**CPLX2 (Complexin-2), Homo sapiens**

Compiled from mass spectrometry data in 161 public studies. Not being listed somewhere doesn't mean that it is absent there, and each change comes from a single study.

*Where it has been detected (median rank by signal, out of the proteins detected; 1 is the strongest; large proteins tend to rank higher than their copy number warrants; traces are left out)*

- A549-ACE2 cells (Homo sapiens with Severe acute respiratory syndrome-related coronavirus)  no. 84 of 5700 (1 study)
- amygdala  no. 130 of 1700 (1 study)
- dorsolateral prefrontal cortex  no. 190 of 2800 (1 study)
- hippocampus  no. 240 of 4100 (3 studies, 190 to 330)
- substantia nigra  no. 270 of 4800 (3 studies, 150 to 600)
- SK-N-BE(2)-C cells  no. 280 of 4700 (1 study)
- A549 cells (Homo sapiens with Simian adenovirus Y25 with Severe acute respiratory syndrome coronavirus 2)  no. 330 of 6400 (1 study)
- occipital cortex  no. 300 of 3800 (1 study)
- temporal lobe  no. 310 of 3800 (1 study)
- A549 cells (Homo sapiens with Severe acute respiratory syndrome coronavirus 2)  no. 360 of 4500 (3 studies, 160 to 2000)
- neurons  no. 420 of 5800 (1 study)
- double-positive cells  no. 450 of 5800 (1 study)
- cerebral cortex  no. 520 of 5500 (5 studies, 410 to 1500)
- cerebellar cortex  no. 280 of 1500 (1 study)
- middle temporal gyrus  no. 410 of 3200 (1 study)
- sensorimotor cortex  no. 420 of 3200 (1 study)
- parietal cortex  no. 460 of 3700 (1 study)
- frontal cortex  no. 460 of 3500 (6 studies, 170 to 1400)
- NCI-H660 cells  no. 810 of 9500 (1 study)
- cerebellum  no. 550 of 3700 (5 studies, 270 to 1200)
- IMR-32 cells  no. 540 of 3200 (1 study)
- brain  no. 660 of 4700 (5 studies, 400 to 1800)
- VL-17A cells  no. 800 of 6100 (1 study)
- A549 cells  no. 850 of 6200 (28 studies, middle half 430 to 1400)
- TT cells  no. 980 of 8100 (1 study)
- MAST109 cells  no. 1000 of 8700 (1 study)
- NBL-S cells  no. 730 of 3900 (1 study)
- paraganglioma  no. 710 of 3500 (1 study)
- A549-hACE2 cells  no. 1000 of 6700 (1 study)
- motor cortex  no. 700 of 3000 (1 study)
- KCNR cells  no. 1200 of 8700 (1 study)
- white matter  no. 810 of 3600 (3 studies, 470 to 1700)
- medulla oblongata  no. 750 of 2900 (1 study)
- A549-hACE2 cells (Homo sapiens with Severe acute respiratory syndrome coronavirus 2)  no. 1200 of 6700 (1 study)
- premotor cortex  no. 880 of 3700 (1 study)
- iPSC-derived dopaminergic neurons  no. 1400 of 8800 (1 study)
- HepG2 cells  no. 1300 of 7200 (13 studies, middle half 930 to 3000)
- Mast97 cells  no. 1400 of 8700 (1 study)
- COR-L24 cells  no. 1400 of 8500 (1 study)
- prefrontal cortex  no. 620 of 1600 (3 studies, 420 to 900)
- mammary xenograft tumor (Homo sapiens with Mus musculus)  no. 1400 of 8100 (1 study)
- SK-N-BE(2) cells  no. 1300 of 6600 (2 studies, 640 to 2000)
- pancreatic islets  no. 1300 of 5200 (2 studies, 810 to 1700)
- temporal cortex  no. 1300 of 4800 (2 studies, 580 to 2000)
- pheochromocytoma cells  no. 1100 of 3600 (1 study)
- BE(2)-C cells  no. 1400 of 5400 (2 studies)
- telencephalic organoids  no. 1400 of 5900 (1 study)
- A549 cells (Homo sapiens with Influenza A virus)  no. 1700 of 7100 (4 studies, 1000 to 3400)
- neural progenitor cells  no. 1600 of 5700 (1 study)
- A549-ACE2 cells (Homo sapiens with Severe acute respiratory syndrome coronavirus 2)  no. 1600 of 5700 (3 studies, 95 to 2100)
- cerebrospinal fluid  no. 760 of 1200 (3 studies, 120 to 1000)
- meninges  no. 1100 of 2400 (1 study)
- H1944 cells  no. 1200 of 2700 (1 study)
- A549-ACE2 cells  no. 1900 of 5700 (3 studies, 74 to 2200)
- pancreatic neuroendocrine neoplasm  no. 2200 of 7000 (1 study)
- induced neurons  no. 2300 of 7600 (3 studies, 1900 to 4400)
- A549 cells (Homo sapiens with Influenza B virus)  no. 1900 of 5300 (1 study)
- brainstem  no. 1700 of 4000 (1 study)
- frontal lobe  no. 1600 of 2900 (1 study)
- pluripotent stem cell-derived neurons  no. 1900 of 4100 (1 study)
- A549 cells (Homo sapiens with Human adenovirus C serotype 5)  no. 2200 of 5600 (1 study)
- SK-N-BE(2) cells (Homo sapiens with Human alphaherpesvirus 3)  no. 2300 of 5600 (1 study)
- SW480 cells  no. 2900 of 8500 (3 studies, 2300 to 4100)
- high-grade glioma  no. 2100 of 4600 (1 study)
- cortical organoids  no. 2500 of 5500 (2 studies)
- SH-SY5Y cells  no. 3000 of 7300 (10 studies, middle half 2100 to 4100)
- dentate gyrus  no. 2500 of 4900 (1 study)
- neuroblastoma cells  no. 2200 of 3800 (1 study)
- iPSC-derived midbrain dopaminergic neurons  no. 3300 of 6800 (2 studies, 3200 to 3400)
- olfactory bulb  no. 2300 of 3300 (1 study)
- iPSC-derived neuronal cells  no. 3700 of 7600 (1 study)
- iPSC-derived neurons  no. 3800 of 8100 (3 studies, 690 to 3900)
- cerebral organoids  no. 3900 of 7800 (1 study)
- iPSC-derived neural cells  no. 4200 of 8300 (1 study)
- Merkel cell carcinoma xenograft tumor (Homo sapiens with Mus musculus)  no. 5000 of 11000 (1 study)
- medulloblastoma  no. 4500 of 7700 (2 studies, 3600 to 5400)
- SW620 cells  no. 4800 of 7200 (1 study)
- embryonic stem cells  no. 4900 of 7200 (1 study)
- medulloblastoma tumor  no. 5400 of 8300 (1 study)
- MCF7 cells  no. 6100 of 8900 (1 study)

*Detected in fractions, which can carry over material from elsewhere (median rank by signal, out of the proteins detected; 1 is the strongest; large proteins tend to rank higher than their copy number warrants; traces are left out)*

- hippocampus, RIPA buffer extract  no. 65 of 4200 (1 study)
- hippocampus, lysis buffer extract  no. 140 of 4300 (1 study)
- substantia nigra, neuromelanin granules  no. 230 of 1800 (1 study)
- iPSC-derived motor neurons, synaptosomes  no. 390 of 3300 (1 study)
- angular gyrus, sarkosyl-insoluble fraction  no. 600 of 7500 (1 study)
- hippocampus, extracellular vesicles  no. 230 of 870 (1 study)
- cerebral cortex, synaptoneurosomes  no. 580 of 5400 (1 study)
- A549 cells, early endosomes (Homo sapiens with Influenza A virus)  no. 780 of 7400 (1 study)
- brain, sarkosyl-insoluble fraction  no. 480 of 2500 (1 study)
- A549 cells, late endosomes (Homo sapiens with Influenza A virus)  no. 890 of 7200 (1 study)
- frontal cortex, aggregate-depleted supernatant  no. 420 of 1500 (1 study)
- white matter, extracellular vesicles  no. 890 of 3500 (1 study)
- NBL-S cells, plasma membrane  no. 1200 of 4800 (1 study)

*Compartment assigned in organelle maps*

- endoplasmic reticulum (UniProt gives cytoplasm and cytosol)  A549 cells
- cytosol  A549 cells

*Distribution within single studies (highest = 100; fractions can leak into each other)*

- prostate cancer cell lines 100, large intestine cancer cell lines 19, liver cancer cell lines 16, lung cancer cell lines 14, down to urinary tract cancer cells 3
- TT cells 100, COR-L24 cells 60
- HuH-1 cells 100, HepG2 cells 70, HLE cells 1
- A549 cells 100, HepG2 cells 2, RKO cells 1
- HuH-1 cells 100, HepG2 cells 69, HLE cells 1

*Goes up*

- human A549 lung carcinoma cells; PRDX6 knockdown vs control siRNA: 1.8-fold (n=3)
- human A549 lung carcinoma cells; PRDX6 knockdown vs control siRNA, both with 4 Gy ionizing radiation: 1.8-fold (n=3)
- human cerebral organoids derived from stem cells; day 43 vs day 0 of differentiation: 2.3-fold (n=4)
- human cerebral organoids derived from stem cells; day 70 vs day 0 of differentiation: 4.7-fold (n=4)
- human cerebral organoids derived from stem cells; day 120 vs day 0 of differentiation: 4.5-fold (n=4)
- 10-week cortical organoids differentiated from human induced pluripotent stem cells vs human induced pluripotent stem cells (UCLiOO017-A-1 line); cortical organoids (IDMA medium) vs undifferentiated iPSCs: quantified only in IDMA organoid (n=3)
- human neural stem cells differentiated in culture for 14 days vs human neural stem cells in culture; 14 days of differentiation (PBS) vs undifferentiated: 3.6-fold (n=3)
- human hiPSC-derived Ngn2-induced neurons vs human hiPSCs; Ngn2-induced neurons (18 days) vs hiPSCs: 45-fold (n=2)
- human iPSC-derived NGN2-induced glutamatergic neurons; differentiation time point 10 vs time point 1: 26-fold (n=2)
- H9 human embryonic stem cells differentiating into induced neurons by NGN2 induction; day 1 vs day 0 of neuronal differentiation: 1.7-fold (n=2)
- H9 human embryonic stem cells differentiating into induced neurons by NGN2 induction; day 2 vs day 0 of neuronal differentiation: 1.5-fold (n=2)
- H9 human embryonic stem cells differentiating into induced neurons by NGN2 induction; day 4 vs day 0 of neuronal differentiation: 3-fold (n=2)
- H9 human embryonic stem cells differentiating into induced neurons by NGN2 induction; day 6 vs day 0 of neuronal differentiation: 8.1-fold (n=2); this study has 4 more such comparisons
- human iPSC-derived cells carrying doxycycline-inducible NGN2, cultured feeder-free; day 7 of neuronal induction vs undifferentiated iPSCs: 78-fold (n=3)
- human iPSC-derived cells carrying doxycycline-inducible NGN2, cultured feeder-free; day 14 of neuronal induction vs undifferentiated iPSCs: 40-fold (n=3)
- human KOLF2.1J iPSCs differentiated into neurons in culture; day 3 of neuronal differentiation vs undifferentiated iPSCs: quantified only in day 3 (n=5)
- human KOLF2.1J iPSCs differentiated into neurons in culture; day 7 of neuronal differentiation vs undifferentiated iPSCs: quantified only in day 7 (n=5)
- human KOLF2.1J iPSCs differentiated into neurons in culture; day 10 of neuronal differentiation vs undifferentiated iPSCs: quantified only in day 10 (n=5)
- human KOLF2.1J iPSCs differentiated into neurons in culture; day 14 of neuronal differentiation vs undifferentiated iPSCs: quantified only in day 14 (n=5); this study has 2 more such comparisons
- human NGN3-inducible iPSC-derived neurons (NGN3m line) differentiated in culture; day 3 vs day 0 of doxycycline-induced NGN3 differentiation: quantified only in Day 3 (n=3)
- human NGN3-inducible iPSC-derived neurons (NGN3m line) differentiated in culture; day 5 vs day 0 of doxycycline-induced NGN3 differentiation: quantified only in Day 5 (n=3)
- human LUHMES cells differentiated towards neurons in culture; day 15 of differentiation vs day 0, wild type: quantified only in WT day 15 (n=3)
- human SH-SY5Y neuroblastoma cells; differentiated vs undifferentiated, wild type: 14-fold (n=3)
- human SK-N-BE2 neuroblastoma cells expressing Cas9; MPP8 knockout vs non-targeting control: 1.6-fold (n=3)
- intact dorsal forebrain-enriched telencephalic organoids grown from human H9 embryonic stem cells; day 60 vs day 40: 1.6-fold (n=3)
- human WaGa Merkel cell carcinoma cells; TA shRNA knockdown vs no knockdown, both with doxycycline for 9 days: 2.5-fold (n=3)

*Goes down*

- human A549 lung carcinoma cells (lysate); actinomycin D + nutlin-3a vs untreated: 9.5-fold (n=3)
- human A549 lung adenocarcinoma cells; bleomycin (60 ug/mL, 72 h) vs DMSO control: 1.6-fold (n=5)
- human A549 lung adenocarcinoma cells; dexamethasone (1 µM, 48 h) vs untreated: 1.7-fold (n=4)
- human HCC827 lung adenocarcinoma cells; gefitinib-resistant HCC827/GR vs parental HCC827: quantified only in HCC827 parental (n=3)
- human HepG2 cells; PRMT6 knockout vs wild type: 1.5-fold (n=3)
- human HepG2 cells; JMJD5 (KDM8) knockout vs wild type: 1.6-fold (n=3)
- human iPSC-derived (KOLF2.1J) neurons differentiated for 21 days; HSV-1 (MOI 0.1, 5 days) vs mock infection: 1.6-fold (n=3)
- human iPSC-derived (KOLF2.1J) neurons differentiated for 21 days; HSV-1 (MOI 1, 5 days) vs mock infection: 1.8-fold (n=3)
- human NCI-H1944 lung adenocarcinoma cells; IFN-γ (48 h) vs no IFN-γ, both with negative control siRNA: 1.4-fold (n=3)
- hSYN1::dTomato-positive cells FACS-sorted from telencephalic organoids grown from human H9 dual reporter stem cells; day 120 vs day 40 in hSYN1::dTomato+ neurons: 1.7-fold (n=3)
- neurons differentiated from human pluripotent stem cells; fragile X syndrome vs control: 2-fold (n=4)
- human SH-SY5Y neuroblastoma cells; retinoic acid (7 days) vs vehicle: quantified only in vehicle 7 d (n=3)
- human WERI-RB1 retinoblastoma cells; etoposide-resistant WERI-ETOR vs parental WERI-RB1: 1.8-fold (n=5)

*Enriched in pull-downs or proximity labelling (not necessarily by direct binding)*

- anti-HA pull-downs from human A549 cells expressing HA-tagged viral proteins; HA-SARS-CoV-2 ORF3 pull-down vs control pull-down: quantified only in SARS2 ORF3 (n=4)

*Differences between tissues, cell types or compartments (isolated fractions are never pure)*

- extracellular vesicles isolated by density gradient from postmortem brain tissue of individuals with Alzheimer's disease; density fraction 7 (mitochondria-enriched EVs) vs fraction 4 (endo-lysosomal-enriched EVs): 1.7-fold lower (n=8)
- extracellular vesicles isolated by density gradient from postmortem brain tissue of individuals with Alzheimer's disease; density fraction 8 vs fraction 1: 2.1-fold lower (n=5)
- cortical brain tissue of healthy adult humans; isolated cerebral vessels vs bulk cortical tissue: 3.4-fold lower (n=4)
- Homo sapiens; HepG2 cells vs PH5CH hepatocytes: quantified only in HepG2 (n=3)
- Homo sapiens; hSYN1::dTomato+ neurons vs SOX2::EGFP+ progenitors at day 40: 3-fold higher (n=3)
- Homo sapiens; hSYN1::dTomato+ neurons vs SOX2::EGFP+ progenitors at day 60: 3-fold higher (n=3)
- Homo sapiens; hSYN1::dTomato+ neurons vs SOX2::EGFP+ progenitors at day 120: 1.7-fold lower (n=3)
- Homo sapiens; islets vs exocrine tissue, non-pregnant: 5.1-fold higher (n=6)
- laser-microdissected formalin-fixed post-mortem human brain tissue; white matter vs cortex in control brain: 10-fold lower (n=3)